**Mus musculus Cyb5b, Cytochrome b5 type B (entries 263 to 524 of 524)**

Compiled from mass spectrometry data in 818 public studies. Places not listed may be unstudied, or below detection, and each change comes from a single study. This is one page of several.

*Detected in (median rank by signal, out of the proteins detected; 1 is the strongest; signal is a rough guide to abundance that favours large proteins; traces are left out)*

  lung tumor — rank 1800 of 5000 (2 studies, 1100 to 2500)
  anterior presomitic mesoderm — rank 2200 of 7500 (1 study)
  peritoneal mast cells — rank 1700 of 4700 (1 study)
  KP-1 cells — rank 1500 of 3600 (1 study)
  somites — rank 2200 of 7500 (1 study)
  hippocampal slice culture — rank 1100 of 1700 (1 study)
  pancreatic ductal adenocarcinoma xenograft (Homo sapiens with Mus musculus) — rank 1400 of 2800 (1 study)
  kidney abscess (Mus musculus with Staphylococcus aureus) — rank 1200 of 2100 (1 study)
  naive CD8+ T cells — rank 1800 of 4700 (2 studies, 1500 to 2100)
  cortical thymic epithelial cells — rank 1400 of 2900 (1 study)
  leukemia stem cells — rank 2000 of 6100 (2 studies, 1900 to 2100)
  abscess interface (Mus musculus with Staphylococcus aureus) — rank 1200 of 2200 (1 study)
  embryo — rank 1900 of 5400 (2 studies, 1100 to 2800)
  cortical neurons (Mus musculus with West Nile virus) — rank 1800 of 4800 (1 study)
  thoracic aorta — rank 1800 of 4400 (2 studies, 520 to 3000)
  preosteoclasts — rank 2000 of 5600 (1 study)
  superior mesenteric artery — rank 1300 of 2400 (1 study)
  late 2-cell embryo — rank 2000 of 5200 (2 studies, 840 to 3100)
  TtT/GF cells — rank 1200 of 2000 (1 study)
  forebrain — rank 1900 of 4700 (2 studies, 980 to 2900)
  Paneth cells — rank 1900 of 4600 (1 study)
  diaphragm — rank 2200 of 6100 (1 study)
  preMegE bone marrow progenitors — rank 1900 of 4200 (1 study)
  induced regulatory T cells — rank 1800 of 3800 (1 study)
  tail tendon — rank 1400 of 2300 (1 study)
  C2C12 cells — rank 2300 of 6100 (2 studies, 900 to 3600)
  bone marrow neutrophils — rank 1800 of 3700 (2 studies, 1600 to 2000)
  large intestine — rank 2500 of 7300 (1 study)
  lung tumor-derived cells — rank 1400 of 2000 (1 study)
  thalamus — rank 2200 of 5200 (2 studies, 380 to 4000)
  B cells — rank 2400 of 6000 (3 studies, 1600 to 4200)
  preCFU-E bone marrow progenitors — rank 2100 of 4400 (1 study)
  mIMCD-3 cells — rank 2200 of 5100 (2 studies, 1200 to 3300)
  calvaria — rank 2100 of 4600 (1 study)
  spinal cord stem cell cultures — rank 2200 of 4900 (1 study)
  lineage-negative bone marrow cells — rank 2100 of 4000 (1 study)
  activated splenocytes — rank 2400 of 5000 (1 study)
  E0771 cells — rank 2700 of 6000 (1 study)
  B16 cells — rank 2600 of 5600 (1 study)
  lung neutrophils — rank 2200 of 4000 (2 studies, 2100 to 2200)
  MH22a cells — rank 2800 of 6300 (1 study)
  spleen T cells — rank 2100 of 3300 (1 study)
  muscle satellite cells — rank 1900 of 2700 (1 study)
  quadriceps muscle — rank 2400 of 4200 (2 studies, 1100 to 3700)
  ML-1 cells — rank 3100 of 7000 (1 study)
  synovial fluid cells — rank 2100 of 3100 (1 study)
  sublingual gland — rank 2300 of 3900 (1 study)
  B16-F10 cells — rank 3300 of 7400 (1 study)
  LLC cells — rank 2900 of 5500 (1 study)
  primary neurons — rank 3800 of 9200 (1 study)
  lymph node T cells — rank 3300 of 7000 (1 study)
  kidney medullary cells — rank 2600 of 4200 (1 study)
  spleen B cells — rank 3100 of 5900 (2 studies, 2500 to 3800)
  prefrontal cortex — rank 3100 of 5600 (4 studies, 1400 to 3300)
  fibroblasts — rank 3300 of 6400 (2 studies, 1900 to 4600)
  skin fibroblasts — rank 3300 of 5400 (1 study)
  mammary xenograft tumor (Homo sapiens with Mus musculus) — rank 4400 of 8100 (1 study)
  embryo head — rank 4300 of 7400 (1 study)
  lung fibroblasts — rank 4400 of 7100 (1 study)

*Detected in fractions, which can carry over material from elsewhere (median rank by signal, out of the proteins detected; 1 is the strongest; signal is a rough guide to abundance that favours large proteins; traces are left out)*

  testis, extracellular vesicles — rank 7 of 500 (1 study)
  adipocytes, extracellular vesicles — rank 48 of 1800 (1 study)
  gonadal white adipocytes, culture medium — rank 98 of 6900 (1 study)
  GT1-7 cells, mitochondria — rank 71 of 3400 (1 study)
  brain microvessels, microvascular fragments — rank 130 of 9100 (1 study)
  GT1-7 cells, light organelle pellet — rank 91 of 3500 (1 study)
  intestinal organoids, mitochondria — rank 110 of 2700 (1 study)
  liver, membranes — rank 170 of 3500 (1 study)
  mesothelial cells, membranes — rank 230 of 6000 (1 study)
  pancreas, soluble fraction — rank 190 of 4000 (1 study)
  sciatic nerve, myelin — rank 100 of 1000 (1 study)
  small intestinal epithelial cells, membranes — rank 270 of 6400 (1 study)
  prostate dorsolateral lobe, extracellular matrix — rank 130 of 1200 (1 study)
  cerebral cortex, synaptosomes — rank 360 of 8100 (1 study)
  dental epithelium, nucleus — rank 180 of 2000 (1 study)
  Neuro-2a cells, soluble fraction — rank 150 of 1300 (1 study)
  cortical neurons, axons — rank 160 of 1100 (1 study)
  primary hepatocytes, insoluble fraction — rank 230 of 2200 (1 study)
  liver, mitochondria — rank 200 of 1600 (9 studies, middle half 180 to 450)
  prefrontal cortex, synaptic membranes — rank 280 of 3100 (1 study)
  brain, mitochondria — rank 260 of 2100 (2 studies, 150 to 370)
  liver, cytoplasm — rank 470 of 6600 (1 study)
  striatum, synaptic mitochondria — rank 180 of 1000 (1 study)
  cerebellar neurons, axons — rank 200 of 1100 (1 study)
  cerebral cortex, synaptoneurosomes — rank 290 of 2300 (1 study)
  embryonic stem cells, nucleus — rank 510 of 6700 (1 study)
  kidney, nuclear extract — rank 540 of 7200 (1 study)
  kidney, extracted fraction — rank 310 of 2300 (1 study)
  striatum, synaptic membranes — rank 340 of 2700 (2 studies, 260 to 410)
  induced regulatory T cells, cell surface — rank 320 of 2400 (1 study)
  hippocampus, synaptic membranes — rank 360 of 2900 (1 study)
  hepatic stellate cells, membranes — rank 430 of 3900 (1 study)
  liver, nuclear extract — rank 600 of 6500 (1 study)
  embryonic fibroblasts, membranes — rank 450 of 3700 (1 study)
  brown adipocytes, mitochondria — rank 440 of 3200 (1 study)
  synaptosomes — rank 380 of 2300 (2 studies, 350 to 420)
  brown adipose tissue, mitochondria — rank 290 of 1300 (4 studies, 210 to 1100)
  brain and spinal cord, myelin — rank 550 of 4400 (1 study)
  striatum, synaptosomes — rank 740 of 7800 (1 study)
  inferior colliculus, synaptosome-enriched P2 fraction — rank 620 of 4700 (1 study)
  frontal cortex, synaptosomes — rank 490 of 3000 (1 study)
  heart, membranes — rank 560 of 3800 (2 studies, 410 to 700)
  kidney, integral membranes — rank 380 of 1700 (1 study)
  cerebellum, synaptic membranes — rank 500 of 3000 (1 study)
  lung, extracellular vesicles — rank 490 of 2600 (1 study)
  primary hepatocytes, culture medium — rank 520 of 2900 (1 study)
  urinary bladder, integral membranes — rank 430 of 1800 (1 study)
  bone marrow, membranes — rank 920 of 8500 (1 study)
  hippocampus, synaptosomes — rank 560 of 3100 (5 studies, 320 to 830)
  brain, myelin — rank 410 of 1600 (1 study)
  spleen, integral membranes — rank 490 of 2200 (1 study)
  brain, membranes — rank 660 of 4000 (2 studies, 180 to 1200)
  bone marrow-derived dendritic cells, phagosomes — rank 500 of 2300 (1 study)
  hippocampus, autophagic vesicles — rank 470 of 1800 (1 study)
  lung, nuclear extract — rank 950 of 7400 (1 study)
  heart, mitochondria — rank 410 of 1400 (3 studies, 220 to 490)
  skeletal muscle, soluble fraction — rank 640 of 3100 (1 study)
  kidney, mitochondria — rank 460 of 1600 (1 study)
  cerebral cortex, cytosol — rank 1100 of 8200 (1 study)
  brain, synaptosomes — rank 500 of 1800 (1 study)
  lung, integral membranes — rank 550 of 2200 (1 study)
  intestine, integral membranes — rank 560 of 1900 (1 study)
  retina, membranes — rank 680 of 2600 (2 studies, 170 to 1200)
  E0771 LM2 cells, plasma membrane — rank 850 of 3300 (1 study)
  hippocampus, cytosol — rank 1300 of 7800 (1 study)
  retina photoreceptor segments, photoreceptor segments — rank 860 of 3000 (1 study)
  RAW264.7 cells, phagosomes — rank 820 of 2800 (1 study)
  brain, synaptoneurosomes — rank 1200 of 4300 (1 study)

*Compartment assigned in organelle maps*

  mitochondrion — RAW264.7 cells
  endoplasmic reticulum and golgi apparatus (UniProt gives mitochondrion) — E14TG2a cells

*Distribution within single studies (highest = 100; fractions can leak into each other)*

  liver mitochondria 100, kidney mitochondria 42, brown adipose tissue mitochondria 40, heart mitochondria 6
  liver 100, kidney 86, brain 50
  kidney 100, lung 89, spleen 13, thymus 7
  4-cell embryo 100, late 2-cell embryo 100, MII oocytes 81, late 1-cell embryo 75, down to blastocyst 39
  skeletal muscle 100, tendon 96, muscle-tendon junction 31
  BV-2 cells 100, cultured microglia 12, microglia 11
  liver 100, kidney 87, brain 40
  subcutaneous white adipose tissue 100, gonadal adipose tissue 82, brain 41, kidney 30, down to heart 10
  dorsal spinal cord 100, dorsal root ganglion 80, paw skin 47, sciatic nerve 31
  retina 100, rod photoreceptors 34, cone photoreceptors 33
  fractions of 4T1 cells: motile vesicles 100, 2800 g pellet 56, blebbisomes 52, large extracellular vesicles 18, down to small extracellular vesicles 2

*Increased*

  obese vs lean mice, ultracentrifugation-isolated AdEVs — adipocyte-derived extracellular vesicles from epididymal white adipose tissue of male C57BL/6J mice, isolated by ultracentrifugation — 1.7× (n=4)
  obese vs lean mice, SEC-isolated AdEVs — adipocyte-derived extracellular vesicles from epididymal white adipose tissue of male C57BL/6J mice, isolated by size-exclusion chromatography — 5.1× (n=4)
  activated vs naive — primary B cells from mouse lymph nodes — 2.4× (n=3)
  anti-CD40 (40 h) vs naive — B cells purified from lymph nodes of adult C57BL/6 mice — 1.6× (n=3)
  anti-CD40 + IL-4 (40 h) vs naive — B cells purified from lymph nodes of adult C57BL/6 mice — 1.8× (n=3)
  anti-IgM (40 h) vs naive — B cells purified from lymph nodes of adult C57BL/6 mice — 1.7× (n=3)
  anti-IgM + anti-CD40 (40 h) vs naive — B cells purified from lymph nodes of adult C57BL/6 mice — 2.2× (n=3); this study has 2 more such comparisons
  Compound 27 Elovl1 inhibitor (5 days) vs vehicle — cytoplasmic fraction of bone marrow cells from INR leukemic mice co-cultured with bone marrow endothelial cells — 1.6× (n=3)
  3 months vs 1 month old, wild type — crude synaptic vesicle fraction from brains of mice — 1.7× (n=3)
  cold (6 °C) for 24 h vs thermoneutrality (30 °C) — crude mitochondrial fraction from brown adipose tissue of adult mice — 2.4× (n=3)
  cold (6 °C) for 3 days vs thermoneutrality (30 °C) — crude mitochondrial fraction from brown adipose tissue of adult mice — 2.8× (n=3)
  cold (6 °C) for 7 days vs thermoneutrality (30 °C) — crude mitochondrial fraction from brown adipose tissue of adult mice — 1.9× (n=3)
  Acly shRNA knockdown vs control — mouse C3H10T1/2 cells — 1.9× (n=3)
  CD3/CD28 activation for 24 h vs non-stimulated, empty vector — primary CD4+ T cells from mice transduced with an empty vector — 1.7× (n=4)
  CD3/CD28 activation for 48 h vs non-stimulated, empty vector — primary CD4+ T cells from mice transduced with an empty vector — 2.2× (n=4)
  germ-free vs conventional microbiota — cecum of adult female C57BL/6J mice — 1.6× (n=7)
  CYLD-deficient vs wild-type, day 3 of reprogramming — mouse embryonic fibroblasts and early iPSC colonies during reprogramming with Yamanaka factors — 2.8× (n=3)
  CYLD-deficient vs wild-type, day 4 of reprogramming — mouse embryonic fibroblasts and early iPSC colonies during reprogramming with Yamanaka factors — 2.4× (n=3)
  48 h vs 0 h — mouse embryonic stem cell-derived gastruloids — 1.7× (n=3)
  Ssbp1 knockout vs control — ultrapure mitochondria isolated from hearts of 17-week-old mice — 2.6× (n=5)
  Mterf4 knockout vs control — Percoll-purified mitochondria from hearts of mice — 1.6× (n=4)
  hypoxia (10% O2) 24 h vs normoxia — mouse HL-1 cardiomyocyte cells — 2.1× (n=3)
  hypoxia (10% O2) 48 h vs normoxia — mouse HL-1 cardiomyocyte cells — 2.1× (n=3)
  high-fat diet-induced obesity vs chow-fed control — inguinal white adipose tissue of adult male C57BL/6J mice — 2.4× (n=5)
  differentiated enterocyte-like state (Wnt inhibition with IWP-2) vs crypt-like state (Wnt stimulation with CHIR99021) — mini-gut organoids grown from mouse Lgr5+ intestinal stem cells in Matrigel — 1.9× (n=3)
  differentiated (Wnt inhibition, IWP-2) vs crypt-like (Wnt stimulation, CHIR99021) — mini-gut organoids grown in Matrigel from mouse Lgr5+ intestinal stem cells — 1.9× (n=3)
  4 weeks vs 1 week of age — kidney of C57BL/6J mice — 2.6× (n=10)
  NPLC0393 vs no NPLC0393, both with CCl4 — liver of male C57BL/6 mice — 1.4× (n=3)
  IMT vs vehicle, both on a chow diet — ultrapure mitochondria isolated from liver of adult male C57BL/6N mice on a chow diet — 1.8× (n=3)
  4 weeks vs 1 week of age — liver of C57BL/6J mice — 3.2× (n=10)
  HCC recurrence vs no recurrence — distant normal liver tissue of mice with hepatocellular carcinoma — 2.7× (n=7)
  IgE and IL-4 vs untreated — cultured primary mouse mast cells — 1.6× (n=4)
  low arginine vs normal arginine medium, both with DMSO — mouse MBEC4 brain microvascular endothelial cells — 1.5× (n=3)
  low arginine vs normal arginine medium, both with GCN2iB — mouse MBEC4 brain microvascular endothelial cells — 1.6× (n=3)
  day 21 vs day 7 of osteogenic differentiation — matrix vesicles isolated from extracellular matrix of MC3T3-E1 mouse osteoblast cultures — 2.8× (n=3)
  anti-IL-17RA antibody vs vehicle gel, both with imiquimod — back skin of adult mice — 1.5× (n=6)
  zygotene vs leptotene spermatocytes — sorted male germ cells from mouse testis — 1.5× (n=3)
  4 weeks vs 1 week of age — spleen of C57BL/6J mice — 1.7× (n=10)
  R6/2 vs non-carrier, both with astrocyte-targeted ZFP — striatum of mice — 1.6× (n=3)
  high-fat diet vs control diet — subcutaneous white adipose tissue of adult male C57BL/6 mice — 2× (n=6)
  cold (5 °C) vs thermoneutral (30 °C), 3 weeks — subcutaneous white adipose tissue of male C57BL/6J mice — 2.1× (n=5)
  smooth muscle-specific LRP1 knockout vs wild type — superior mesenteric artery of 14-week-old mice — 4.6× (n=4)

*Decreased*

  Lactobacillus reuteri lysate vs untreated, day 8 of differentiation — 3T3-L1 adipocytes differentiated in culture — 1.7× (n=4)
  trametinib plus nintedanib (3 days) vs untreated — secreted proteins in concentrated culture supernatant of mouse 9091 pancreatic cancer cells — 1.5× (n=3)
  high-fat diet vs regular chow diet, 3 months — aorta of Ldlr-deficient mice — 2× (n=4)
  blastocyst vs full-grown oocyte — blastocysts from C57BL/6J female x PWK/PhJ male mice, cultured in vitro from 8-cell embryos vs full-grown oocytes of C57BL/6J female mice — 2.3× (n=2)
  mTOR inhibitor (5 days) vs normal E4.5 — single pre-implantation mouse embryos — 1.6× (n=4)
  serum/LIF steady state vs 2iL ground state — mouse E14Tg2a embryonic stem cells — 2× (n=3)
  2iL to serum/LIF for 1 day vs 2iL — mouse E14Tg2a embryonic stem cells — 1.6× (n=3)
  2iL to serum/LIF for 3 days vs 2iL — mouse E14Tg2a embryonic stem cells — 1.6× (n=3)
  medium from Atg7 knockout adipocytes vs medium from wild type adipocytes, both on high-fat diet — medium conditioned for 24 h by gonadal white adipose tissue adipocytes from high-fat-diet-fed mice — 2.3× (n=4)
  Rbm20 P635L knock-in vs wild type — NP-40 soluble fraction of left ventricles of 14-17 week old mice — 2.7× (n=6)
  Rbm20 R636Q knock-in vs wild type — NP-40 soluble fraction of left ventricles of 14-17 week old mice — 2.8× (n=6)
  Rbm20 knockout vs wild type — NP-40 soluble fraction of left ventricles of 14-17 week old mice — 1.4× (n=4)
  unilateral ureteral obstruction vs sham operation — kidney of adult mice — 3.6× (n=5)
  Apc/Smad4 intestinal cancer cachexia vs wild-type littermates, females — liver of C57BL/6N-background mice — 1.3× (n=2)
  SEKI melanoma xenograft cachexia vs tumour-free controls, males — liver of BALB/c nude mice — 1.4× (n=2)
  CCl4 vs olive oil control — liver of male C57BL/6 mice — 1.6× (n=3)
  high-fat diet with ethanol in drinking water vs untreated — peptidisc membrane protein library from liver of mice — 1.9× (n=3)
  C26 tumour-bearing cachexia vs PBS control, both vehicle-treated — liver of adult male CD2F1 mice — 1.7× (n=4)
  bleomycin vs saline, in Vcan heterozygous mice — lung tissue of mice — 1.7× (n=3)
  lean-mouse adipocyte EVs (ultracentrifugation) vs vehicle — SILAC heavy-labelled mouse MIN6 insulinoma cells — 1.5× (n=4)
  obese-mouse adipocyte EVs (ultracentrifugation) vs vehicle — SILAC heavy-labelled mouse MIN6 insulinoma cells — 1.7× (n=4)
  cycloheximide vs control — mouse NIH/3T3 fibroblasts — 1.5× (n=4)
  beta-cell Vps41 knockout vs floxed control — pancreatic islets of female mice — 1.6× (n=3)
  treated vs untreated — proximal colon of mice — 1.5× (n=8)
  IFN-γ activation vs resting — phagosomes isolated from RAW264.7 mouse macrophages — 1.8× (n=3)
  chronic hypoxia vs standard chow diet (normoxia) — right ventricle of adult mice — 1.6× (n=4)
  glutamatergic neuron-specific Fbxo7 knockout vs wild type — synaptic membrane fraction from striatum of mice — 1.8× (n=3)
  proximal tubule megalin deletion vs Cre-negative control, before cardiac arrest and CPR — 24 h urine collections from adult LRP2(fl/fl);apoE-Cre mice — 2.7× (n=2)

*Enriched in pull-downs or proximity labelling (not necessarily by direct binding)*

  FZD4-BioID pull-down vs GFP-BioID pull-down — streptavidin pull-downs of V5-FZD4-BioID from mouse bEnd.3 brain endothelial cells vs streptavidin pull-downs of GFP-BioID from mouse bEnd.3 brain endothelial cells — 9.5× (n=2)
  10 µM sterculic acid vs vehicle, no LPS — streptavidin pull-downs of biotin-tetrazine clicked proteins from mouse DC2.4 dendritic cells — 2× (n=3)
  BirA*-LSD1 pull-down vs BirA*-NLS, before retinoic acid — streptavidin pull-downs from mouse embryonic stem cells stably expressing BirA* fusion proteins — 3.5× (n=4)
  EU-labelled vs no-EU control, 0 h of NANOG degradation — EU-RNA click-chemistry pull-downs from mouse embryonic stem cells — quantified only in EU 0 h (n=3)
  EU-labelled vs no-EU control, 2 h of NANOG degradation — EU-RNA click-chemistry pull-downs from mouse embryonic stem cells — quantified only in EU 2 h (n=3)
  EU-labelled vs no-EU control, 6 h of NANOG degradation — EU-RNA click-chemistry pull-downs from mouse embryonic stem cells — quantified only in EU 6 h (n=3)
  HRP-coated E. coli phagosome labeling vs unlabeled E. coli control — phagosome lumen proximity-labeling pull-downs from immortalized mouse bone marrow-derived macrophages — quantified only in HRP E. coli (n=3)
  probe 3ha-labelled enrichment vs no-probe control — streptavidin enrichments from pieces of mouse liver incubated with clickable probes — 2.2× (n=6)
  GFP-liprin-α1 pull-down vs GFP alone, basal glucose — anti-GFP pull-downs from mouse MIN6 cells expressing GFP-liprin-α1 vs anti-GFP pull-downs from mouse MIN6 cells expressing GFP — quantified only in Liprin basal (n=3)
  B2 SINE 5' fragment RNA pull-down vs biotin-only pull-down — sciatic nerve axoplasm of mice, pulled down with biotinylated RNA — 5× (n=3)
  B2 SINE 3' fragment RNA pull-down vs biotin-only pull-down — sciatic nerve axoplasm of mice, pulled down with biotinylated RNA — 3.8× (n=3)
  APEX2 labeling vs APEX2-negative control — streptavidin pull-downs from striatum of adult mice with APEX2 expressed in dopaminergic neurons — quantified only in Str APEX2 (n=4)

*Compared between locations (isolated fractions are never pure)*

  MoVes vs small EVs — extracellular vesicles from mouse 4T1 breast cancer cells — 49× higher (n=3)
  MoVes vs large EVs — extracellular vesicles from mouse 4T1 breast cancer cells — 4.8× higher (n=3)
  brain capillary fraction vs whole brain lysate — Mus musculus — 2.9× higher (n=4)
  tuft cells vs secretory progenitors and deep crypt secretory cells — Mus musculus — 2.1× lower (n=3)
  GFP-positive interneurons vs GFP-negative cells, both from sham mice — Mus musculus — 1.8× higher (n=6)
  GFP-positive interneurons vs GFP-negative cells, both sham — Mus musculus — 1.6× higher (n=6)
  RFP-positive vs reporter-negative cells — FACS-sorted cells from mouse embryonic stem cell-derived gastruloids — 1.8× lower (n=3)
  heart vs brown adipose tissue — Mus musculus mitochondria — 6.3× lower (n=5)
  heart vs skeletal muscle mitochondria, fed — Mus musculus mitochondria — 1.5× lower (n=5)
  kidney vs liver — Mus musculus mitochondria — 2.3× lower (n=5)
  kidney vs brain — Mus musculus — 1.7× higher (n=2)
  kidney vs brain — Mus musculus — 2.1× higher (n=2)
  kidney vs liver, ZT7 — Mus musculus nuclear extract — 2.3× higher (n=3)
  Lgr5-high cells vs Lgr5-low cells — Mus musculus — 1.6× lower (n=12)
  liver vs heart — Mus musculus mitochondria — 17× higher (n=5)
  lobule layer 8 vs lobule layer 1 — hepatocytes sorted by CD73 and E-cadherin from mouse liver — 2.3× lower (n=5)
  liver vs brain — Mus musculus — 2× higher (n=2)
  liver vs brain — Mus musculus — 2.5× higher (n=2)
  lung vs liver — Mus musculus membranes — 3.9× lower (n=3)
  pDC vs cDC2 — Mus musculus — 6.1× higher (n=4)
  outer nuclear layer vs photoreceptor segments, in control mice — Mus musculus — 3× lower (n=6)
  epithelial cell-enriched fraction vs whole jejunum tissue — Mus musculus — 1.9× higher (n=9)
  TIS vs parental cell lysate — Mus musculus T-cell blasts — 4× lower (n=3)
  exosomes vs parental cell lysate — Mus musculus T-cell blasts — 3.9× lower (n=3)
  tendon vs muscle-tendon junction — soleus muscle of mice, dissected into parts — 2.4× higher (n=4)
  thymus vs spleen — Mus musculus — 2.1× lower (n=3)

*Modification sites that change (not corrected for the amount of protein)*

  S16 phosphorylation (Q9CQX2): chronic insulin vs untreated, both insulin-stimulated — mouse 3T3-L1 adipocytes differentiated in culture — 1.6× higher (n=4)
  S16 phosphorylation (Q9CQX2): dexamethasone vs untreated, both insulin-stimulated — mouse 3T3-L1 adipocytes differentiated in culture — 1.6× higher (n=4)
  S16 phosphorylation (Q9CQX2): dexamethasone vs untreated, both unstimulated — mouse 3T3-L1 adipocytes differentiated in culture — 1.7× higher (n=4)
  S16 phosphorylation (Q9CQX2): Ybx1 shRNA knockdown vs non-targeting shRNA — mouse Ba/F3 pro-B cells expressing JAK2 V617F — quantified only in shNT control (n=4)
  S19 phosphorylation (Q9CQX2): chronic insulin vs untreated, both insulin-stimulated — mouse 3T3-L1 adipocytes differentiated in culture — 1.6× higher (n=4)
  S19 phosphorylation (Q9CQX2): dexamethasone vs untreated, both insulin-stimulated — mouse 3T3-L1 adipocytes differentiated in culture — 1.6× higher (n=4)
  S19 phosphorylation (Q9CQX2): human ULK1 re-expression vs vector control, both starved in HBSS — ULK1/ULK2 double knockout mouse embryonic fibroblasts — 3.2× higher (n=5)
  S33 phosphorylation (Q9CQX2): long-acting glucagon analogue vs vehicle, chow diet — liver of mice — 4.2× higher (n=4)
  S33 phosphorylation (Q9CQX2): compound 258 (2 h) vs vehicle (2 h) — muscle bundles of mice — 2× higher (n=5)
  S33 phosphorylation (Q9CQX2): compound 258 (30 min) vs vehicle (30 min) — muscle bundles of mice — 1.7× higher (n=5)
  S7 phosphorylation (Q9CQX2): etoposide (0.5 µM, 4 h) vs untreated — mouse embryonic stem cells grown in SILAC medium — 2.6× higher (n=2)
  S73 phosphorylation (Q9CQX2): human ULK1 re-expression vs vector control, both starved in HBSS — ULK1/ULK2 double knockout mouse embryonic fibroblasts — 3.5× higher (n=5)
  S80 phosphorylation (Q9CQX2): TrkC D240A;D242A knock-in vs wild type — cortex of 4-6 week-old mice — 1.3× lower (n=4)
  T3 phosphorylation (Q9CQX2): 32 °C vs 37 °C, both in 350 mOsm/l medium — quiescent primary lung fibroblasts from mice, grown to confluence in culture — 2.3× lower (n=2)